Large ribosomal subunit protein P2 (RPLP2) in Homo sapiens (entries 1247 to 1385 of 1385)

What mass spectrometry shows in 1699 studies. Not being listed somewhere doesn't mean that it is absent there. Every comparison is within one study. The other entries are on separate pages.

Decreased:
• miR-497-5p mimic vs negative control mimic [human HCT116 colorectal cancer cells]: 1.7x (n=3)
• heat shock vs control [crude chromatin fraction of human HEK293 cells]: 2.1x (n=3)
• MG132 vs DMSO in cysteine-free medium [human HEK293T cells]: 1.6x (n=4)
• day 12 of hepatogenic differentiation vs day 0 undifferentiated [human induced pluripotent stem cells undergoing hepatogenic differentiation]: 1.8x (n=4)
• day 12 of HC3X differentiation vs day 0 undifferentiated [human induced pluripotent stem cells undergoing hepatogenic differentiation]: 2.1x (n=4)
• day 20 of HC3X differentiation vs day 0 undifferentiated [human induced pluripotent stem cells undergoing hepatogenic differentiation]: 2.4x (n=4)
• miR-940 overexpression vs control pre-miR transfection [human HT-1080 fibrosarcoma cells]: 2.1x (n=4)
• serum starvation (0.01% FBS, 1 day) vs complete medium [proliferative early-passage human IMR90 lung fibroblasts]: 1.7x (n=3)
• Ngn2-induced neurons (18 days) vs hiPSCs [human hiPSC-derived Ngn2-induced neurons vs human hiPSCs]: 8.5x (n=2)
• FAM134A/B/C triple knockout vs wild type [day-12 induced neurons derived from human H9 embryonic stem cells]: 1.4x (n=3)
• FAM134A/B/C, TEX264 and CCPG1 quintuple knockout vs wild type [day-12 induced neurons derived from human H9 embryonic stem cells]: 1.3x (n=3)
• ATG12 knockout vs wild type [day-12 induced neurons derived from human H9 embryonic stem cells]: 1.5x (n=3)
• 9 days of differentiation vs undifferentiated iPSCs [human iPSC-derived NGN2-induced glial-free excitatory neurons (igNeurons) differentiated from iPSCs]: 2.4x (n=3)
• day 15 vs day 9 of differentiation [human iPSC-derived NGN2-induced glial-free excitatory neurons (igNeurons) differentiated from iPSCs]: 1.6x (n=3)
• day 40 neurons vs undifferentiated iPSCs [human iPSC-derived NGN2-induced glial-free excitatory neurons (igNeurons) differentiated from iPSCs]: 3.6x (n=3)
• day 7 of neuronal induction vs undifferentiated iPSCs [human iPSC-derived cells carrying doxycycline-inducible NGN2, cultured feeder-free]: 1.6x (n=3)
• day 14 of neuronal induction vs undifferentiated iPSCs [human iPSC-derived cells carrying doxycycline-inducible NGN2, cultured feeder-free]: 2.7x (n=3)
• day 60 vs day 5 of maturation, cTnC D65A mutant [human iPSC-derived cardiomyocytes]: 2.1x (n=3)
• day 17 of differentiation vs day 0 [human induced pluripotent stem cells differentiated into keratinocytes in culture]: 2.4x (n=5)
• day 3 of neuronal differentiation vs undifferentiated iPSCs [human KOLF2.1J iPSCs differentiated into neurons in culture]: 1.6x (n=5)
• day 7 of neuronal differentiation vs undifferentiated iPSCs [human KOLF2.1J iPSCs differentiated into neurons in culture]: 3.1x (n=5)
• day 10 of neuronal differentiation vs undifferentiated iPSCs [human KOLF2.1J iPSCs differentiated into neurons in culture]: 3x (n=5)
• day 14 of neuronal differentiation vs undifferentiated iPSCs [human KOLF2.1J iPSCs differentiated into neurons in culture]: 3.6x (n=5); this study has 2 more such comparisons
• day 5 vs day 0 of doxycycline-induced NGN3 differentiation [human NGN3-inducible iPSC-derived neurons (NGN3m line) differentiated in culture]: 1.8x (n=3)
• day 7 of differentiation vs day 0 iPSCs [human Ff-I01 iPSCs differentiated into hepatocyte-like cells in 2D culture]: 1.5x (n=3)
• day 9 of differentiation vs day 0 iPSCs [human Ff-I01 iPSCs differentiated into hepatocyte-like cells in 2D culture]: 1.4x (n=3)
• PMA vs untreated, in SNORD91A-inactivated cells [human K562 cells with SNORD91A gene inactivated]: 1.8x (n=4)
• differentiation day 4 (96 h) vs proliferating myoblasts (day -1) [immortalized human KM155C25 skeletal muscle satellite cells]: 1.3x (n=3)
• LNCaP prostate cancer cells vs benign RWPE-1 cells, both in MEM [human LNCaP prostate cancer cells vs human RWPE-1 benign prostate epithelial cells]: 2.1x (n=3)
• day 15 of differentiation vs day 0, wild type [human LUHMES cells differentiated towards neurons in culture]: 2.2x (n=3)
• 3T3-L1A-derived extracellular vesicles (2 µg/ml, 48 h) vs untreated [human MCF-7 breast cancer cells]: 1.6x (n=9)
• fixed for 24 h (0.3) vs fresh [single human MDA cells]: 1.5x (n=19)
• fixed for 24 h (1) vs fresh [single human MDA cells]: 1.7x (n=19)
• palbociclib (7 days) vs DMSO, in serum-containing medium [human MDA-MB-231 breast cancer cells]: 1.7x (n=2)
• BMH-21 (18 h) vs untreated [human MDA-MB-231 breast cancer cells]: 1.6x (n=5)
• MDA-MB-231 triple-negative breast cancer cells vs non-tumorigenic MCF-10A cells [human MDA-MB-231 breast cancer cells vs human MCF-10A breast epithelial cells]: 1.6x (n=9)
• 100 nM crenolanib vs DMSO control [human MOLM-14 acute myeloid leukemia cells]: 1.7x (n=3)
• crenolanib plus HPI-1 combination vs DMSO control [human MOLM-14 acute myeloid leukemia cells]: 1.3x (n=3)
• day 21 neural stem cells vs day 0 iPSCs [3D neural stem cell spheroids derived from human SBAD2 iPSCs by neural induction vs human SBAD2 induced pluripotent stem cells]: 1.7x (n=5)
• 100 nM IMP1088 for 18 h vs DMSO [membrane proteins enriched by Triton X-114 phase separation from human P493-6 cells]: 3x (n=4)
• acinar cell carcinoma vs normal [formalin-fixed paraffin-embedded pancreas tissue from people]: 1.7x (n=9)
• pancreatoblastoma vs normal [formalin-fixed paraffin-embedded pancreas tissue from people]: 1.9x (n=9)
• pancreatic ductal adenocarcinoma vs normal [formalin-fixed paraffin-embedded pancreas tissue from people]: 2.8x (n=9)
• 5 uM brequinar (24 h) vs DMSO [human PaTu-8902 pancreatic cancer cells]: 1.4x (n=3)
• 500 nM brequinar (7 days) vs DMSO [human PaTu-8902 pancreatic cancer cells]: 1.5x (n=3)
• 5 uM brequinar (7 days) vs DMSO [human PaTu-8902 pancreatic cancer cells]: 1.4x (n=3)
• 5 uM brequinar (24 h) vs DMSO [human PaTu-8988T pancreatic cancer cells]: 1.4x (n=3)
• PC3 prostate cancer cells vs benign RWPE-1 cells, both in MEM [human PC3 prostate cancer cells vs human RWPE-1 benign prostate epithelial cells]: 1.9x (n=3)
• SiO2 nanoparticles (25 µg/mL, 48 h) vs untreated [conditioned medium of term human placental explants]: quantified only in untreated (n=4)
• TiO2 nanoparticles (25 µg/mL, 48 h) vs untreated [conditioned medium of term human placental explants]: quantified only in untreated (n=4)
• erythrocytes vs circulating reticulocytes [human erythrocytes isolated from peripheral blood vs human circulating reticulocytes isolated from peripheral blood]: 27x (n=4)
• day 8 vs day 0 of neuronal induction, 2D culture [human ReNcell neural stem cells differentiated into neurons]: 1.6x (n=2)
• day 18 vs day 0 of neuronal induction, 2D culture [human ReNcell neural stem cells differentiated into neurons]: 1.6x (n=2)
• day 8 vs day 0 of neuronal induction, 3D culture [human ReNcell neural stem cells differentiated into neurons]: 1.5x (n=2)
• day 18 vs day 0 of neuronal induction, 3D culture [human ReNcell neural stem cells differentiated into neurons]: 2.3x (n=2)
• formic acid vs water resuspension of the pellet [proteinase K-resistant amyloid-enriched pellet from human RT4 bladder cancer cells]: 3.3x (n=3)
• retinoic acid in 10% FBS for 6 days vs undifferentiated [human SH-SY5Y neuroblastoma cells]: 1.6x (n=3)
• retinoic acid then retinoic acid plus TPA in 10% FBS for 6 days vs undifferentiated [human SH-SY5Y neuroblastoma cells]: 1.6x (n=3)
• retinoic acid in 3% FBS for 6 days vs undifferentiated [human SH-SY5Y neuroblastoma cells]: 1.6x (n=3)
• abrocitinib 4 weeks vs before treatment, lesional skin [skin tape strips from adults with moderate-to-severe atopic dermatitis, abrocitinib arm]: 2.3x (n=11)
• periprosthetic joint infection vs non-infectious arthroplasty failure [sonicate fluid from arthroplasty components removed at revision surgery from people]: 2.6x (n=24)
• Pladienolide B (1.5 nM, 48 h) vs untreated [human SW620 colorectal adenocarcinoma cells]: 1.5x (n=3)
• 2-bromopalmitate vs DMSO vehicle [PMA-differentiated human THP-1 macrophages stimulated with LPS and IFNγ for 3 h]: 1.7x (n=3)

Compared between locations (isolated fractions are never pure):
• late vs early endosomes, infected without amphotericin B [Homo sapiens A549 cells]: 1.7x lower (n=3)
• primary adipocytes vs stromal vascular fraction [Homo sapiens]: 2.3x lower (n=7)
• milk fat globule membrane fraction vs intact milk fat globules [washed milk fat globules from human breast milk]: 2.6x lower (n=12)
• CAF secretome vs colorectal cancer cell secretome [Homo sapiens culture medium]: 1.3x lower (n=9)
• nucleus vs cytosol, resting cells [Homo sapiens CD4+ T cells]: 2.8x lower (n=3)
• membrane/organelle fraction vs cytosol, resting cells [Homo sapiens CD4+ T cells]: 1.8x lower (n=3)
• isolated cerebral vessels vs bulk cortical tissue [cortical brain tissue of healthy adult humans]: 3.1x higher (n=4)
• nucleus vs cytoplasm in mock-infected cells [Homo sapiens cultured cells]: 3.1x higher (n=4)
• fibroblastic foci vs IPF alveoli [laser-capture microdissected formalin-fixed lung tissue from humans]: 2.4x higher (n=12)
• nuclear vs cytoplasmic fraction, mock-infected [Homo sapiens foreskin fibroblasts]: 5x lower (n=3)
• plasma membrane vs crude membrane in hCMEC/D3 cells [Homo sapiens hCMEC/D3 cells]: 1.6x lower (n=3)
• microsomes vs cell lysate [human HEK293T cells expressing cleavable epitope-tagged REEP5]: 2.1x higher (n=3)
• microsomes vs cell lysate [human HEK293T cells expressing cleavable epitope-tagged SEC61b]: 3.5x higher (n=3)
• HepG2 cells vs PH5CH hepatocytes [Homo sapiens]: 2.8x lower (n=3)
• HUVECs vs iPSCs [Homo sapiens]: 2x higher (n=3)
• neurites vs somata, wild-type ZNF804A [Homo sapiens iPSC-derived cortical neurons]: 2.3x lower (n=5)
• 30,000 g pellet vs 10,000 g pellet [extracellular vesicles from conditioned medium of human Jurkat cells]: 1.8x lower (n=3)
• 100,000 g pellet vs 10,000 g pellet [extracellular vesicles from conditioned medium of human Jurkat cells]: 1.8x lower (n=3)
• liver sinusoidal endothelial cells vs hepatocytes [Homo sapiens]: 1.9x lower (n=3)
• low-density vs normal-density neutrophils, both after surgery [Homo sapiens]: 2.4x higher (n=4)
• blood vessels vs alveoli [laser-microdissected formalin-fixed paraffin-embedded lung sections from people with idiopathic pulmonary fibrosis]: 2.2x lower (n=3)
• MoVes vs small EVs [extracellular vesicles from human MDA-MB-231 breast cancer cells]: 3.3x higher (n=3)
• islets vs exocrine tissue, non-pregnant [Homo sapiens]: 2.6x lower (n=6)
• PC3 vs 22RV1 cells, both vehicle controls in full medium [Homo sapiens]: 2.3x lower (n=2)
• small extracellular vesicles vs cell lysate [human SW480 colorectal cancer cells]: 33x lower (n=3)
• large extracellular vesicles vs cell lysate [human SW480 colorectal cancer cells]: 13x lower (n=3)
• small membrane-bound remnants vs cell lysate [human SW480 colorectal cancer cells]: 2.2x lower (n=3)
• large extracellular vesicles vs cell lysate [human SW620 colorectal cancer cells]: 46x lower (n=3)
• extracellular vesicles vs whole cell lysate [Homo sapiens trophectoderm stem cells]: 2.7x lower (n=6)

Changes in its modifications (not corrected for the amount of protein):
• S102 phosphorylation (P05387): USP7 inhibitor (2 h) vs untreated [human retinal pigment epithelial cells]: 1.4x lower (n=3)
• S102 phosphorylation (P05387): USP7 inhibitor (4 h) vs untreated [human retinal pigment epithelial cells]: 2.2x lower (n=2)
• S102 phosphorylation (P05387): okadaic acid vs untreated [human retinal pigment epithelial cells]: 1.6x lower (n=3)
• S102 phosphorylation (P05387): DYRK1B-SFB overexpression (doxycycline, 36 h) vs DYRK1B control line [human RPE1 epithelial cells]: 1.7x lower (n=2)
• S102 phosphorylation (P05387): 2 µM rosiglitazone vs solvent control [differentiated human SGBS adipocytes at day 12]: 2.9x higher (n=4)
• S102 phosphorylation (P05387): differentiated adipocytes (solvent) vs preadipocytes [differentiated human SGBS adipocytes at day 12 vs human SGBS preadipocytes]: 3x lower (n=4)
• S105 phosphorylation (P05387): activation for 15 min vs unstimulated [human Jurkat T cells]: 4.2x higher (n=3)
• S105 phosphorylation (P05387): activation for 6 h vs unstimulated [human Jurkat T cells]: 9.8x higher (n=3)
• S105 phosphorylation (P05387): activation for 18 h vs unstimulated [human Jurkat T cells]: 5.1x higher (n=3)
• S105 phosphorylation (P05387): z-VAD-FMK added to carfilzomib vs carfilzomib alone [human MM.1S multiple myeloma cells]: 2.5x higher (n=3)
• S105 phosphorylation (P05387): USP7 inhibitor (2 h) vs untreated [human retinal pigment epithelial cells]: 1.6x lower (n=3)
• S105 phosphorylation (P05387): USP7 inhibitor (4 h) vs untreated [human retinal pigment epithelial cells]: 2.4x lower (n=2)
• S105 phosphorylation (P05387): okadaic acid vs untreated [human retinal pigment epithelial cells]: 1.5x lower (n=3)
• S105 phosphorylation (P05387): DYRK1B-SFB overexpression (doxycycline, 36 h) vs DYRK1B control line [human RPE1 epithelial cells]: 1.8x lower (n=2)
• S105 phosphorylation (P05387): 2 µM rosiglitazone vs solvent control [differentiated human SGBS adipocytes at day 12]: 2.9x higher (n=4)
• S105 phosphorylation (P05387): differentiated adipocytes (solvent) vs preadipocytes [differentiated human SGBS adipocytes at day 12 vs human SGBS preadipocytes]: 3x lower (n=4)
• S105 phosphorylation (P05387): 8 days vs 0 min of differentiation [human pluripotent stem cells differentiating into cerebral organoids]: 1.4x lower (n=4)
• S16 phosphorylation (P05387): vincristine vs untreated [human BE(2)-C MYCN-amplified neuroblastoma cells]: 5.3x higher (n=3)
• S16 phosphorylation (P05387): cardiac progenitor cell EVs (30 min) vs PBS [human HMEC-1 microvascular endothelial cells]: 1.9x higher (n=3)
• S16 phosphorylation (P05387): calcium ionophore-derived EVs (30 min) vs PBS [human HMEC-1 microvascular endothelial cells]: 2.3x higher (n=3)
• S16 phosphorylation (P05387): 10% serum (10 min) vs untreated [human ML-1 cells]: 14x lower (n=4)
• S16 phosphorylation (P05387): cisplatin for 24 h vs untreated, V5-CT45 cells [human OVCAR5 ovarian cancer cells]: 2.1x lower (n=4)
• S16 phosphorylation (P05387): vvDD-IL2 vaccinia virus infection vs mock [human PANC-1 pancreatic carcinoma cells]: 1.7x lower (n=4)
• S17 phosphorylation (P05387): cisplatin for 24 h vs untreated, V5 control cells [human OVCAR5 ovarian cancer cells]: 1.8x lower (n=4)
• S17 phosphorylation (P05387): cisplatin for 24 h vs untreated, V5-CT45 cells [human OVCAR5 ovarian cancer cells]: 2.4x lower (n=4)
• S17 phosphorylation (P05387): USP7 inhibitor (4 h) vs untreated [human retinal pigment epithelial cells]: 2.1x lower (n=2)
• S17 phosphorylation (P05387): differentiated adipocytes (solvent) vs preadipocytes [differentiated human SGBS adipocytes at day 12 vs human SGBS preadipocytes]: 4x lower (n=4)
• S17 phosphorylation (P05387): IGF-1 (10 nM, 15 min) vs unstimulated [human SH-SY5Y neuroblastoma cells, serum-starved for 4 h]: 2x lower (n=6)
• S64 phosphorylation (P05387): 2 µM rosiglitazone vs solvent control [differentiated human SGBS adipocytes at day 12]: 3.6x higher (n=4)
• S64 phosphorylation (P05387): differentiated adipocytes (solvent) vs preadipocytes [differentiated human SGBS adipocytes at day 12 vs human SGBS preadipocytes]: 4.3x lower (n=4)
• S74 phosphorylation (P05387): 30 min anti-IgM stimulation vs unstimulated, both with DMSO solvent [human BL-2 Burkitt lymphoma cells]: 1.3x higher (n=2)
• S74 phosphorylation (P05387): vvDD-IL2 vaccinia virus infection vs mock [human PANC-1 pancreatic carcinoma cells]: 2x higher (n=4)
• S74 phosphorylation (P05387): DYRK1A(WT)-SFB overexpression vs parental [human RPE-1 retinal pigment epithelial cells]: 1.4x higher (n=4)
• S74 phosphorylation (P05387): kinase-dead DYRK1A(K188R)-SFB vs wild-type DYRK1A-SFB overexpression [human RPE-1 retinal pigment epithelial cells]: 1.6x lower (n=4)
• S79 phosphorylation (P05387): 30 min anti-IgM stimulation vs unstimulated, both with DMSO solvent [human BL-2 Burkitt lymphoma cells]: 1.9x higher (n=2)
• S79 phosphorylation (P05387): monkeypox virus infection (24 h) vs mock [human foreskin fibroblast HFF-1 cells]: quantified only in MPXV 24 h (n=5)
• S79 phosphorylation (P05387): vvDD-IL2 vaccinia virus infection vs mock [human PANC-1 pancreatic carcinoma cells]: 1.6x higher (n=4)
• S79 phosphorylation (P05387): SCF (30 min) vs untreated [human skin-derived mast cells cultured from skin]: 3.7x higher (n=3)
• S79 phosphorylation (P05387): SCF (30 min) vs untreated [human skin-derived mast cells cultured from foreskin tissue]: 3.7x higher (n=3)
• S79 phosphorylation (P05387): LB-100 (4 µM, 12 h) vs untreated [human SW-480 colorectal adenocarcinoma cells]: 3.3x higher (n=4)
• S79 phosphorylation (P05387): MRTX1257 (72 h) vs DMSO [human SW837 colorectal cancer cells]: 1.4x lower (n=4)
• S86 phosphorylation (P05387): MRTX1257 (24 h) vs DMSO [human MIA PaCa-2 pancreatic cancer cells]: 2.4x higher (n=4)
• S86 phosphorylation (P05387): 10% serum (10 min) vs untreated [human MIA PaCa-2 cells]: 1.7x higher (n=4)
• S86 phosphorylation (P05387): 18 nM carfilzomib (24 h) vs DMSO [human MM.1S multiple myeloma cells]: 8.1x higher (n=3)
• S86 phosphorylation (P05387): vvDD-IL2 vaccinia virus infection vs mock [human PANC-1 pancreatic carcinoma cells]: 1.6x higher (n=4)
• S86 phosphorylation (P05387): 2 µM rosiglitazone vs solvent control [differentiated human SGBS adipocytes at day 12]: 3.1x higher (n=4)
• S86 phosphorylation (P05387): differentiated adipocytes (solvent) vs preadipocytes [differentiated human SGBS adipocytes at day 12 vs human SGBS preadipocytes]: 2.3x lower (n=4)